Title: rps27ae, Small ribosomal subunit protein eS31, Methanococcus maripaludis [Q6M029]

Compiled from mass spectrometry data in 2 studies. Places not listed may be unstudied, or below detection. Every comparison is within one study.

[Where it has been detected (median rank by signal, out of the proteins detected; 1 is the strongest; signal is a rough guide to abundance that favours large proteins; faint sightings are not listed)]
cultured cells | #220 of 1200 (2 studies, 74 to 370)
cultured cells (Methanococcus maripaludis with Desulfovibrio vulgaris) | #760 of 3000 (1 study)

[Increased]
HR2 coculture sample 300 vs ancestral coculture [syntrophic coculture of Methanococcus maripaludis and Desulfovibrio vulgaris]: 3.5-fold (n=5)
HR2 coculture sample 1000 vs ancestral coculture [syntrophic coculture of Methanococcus maripaludis and Desulfovibrio vulgaris]: 2.2-fold (n=5)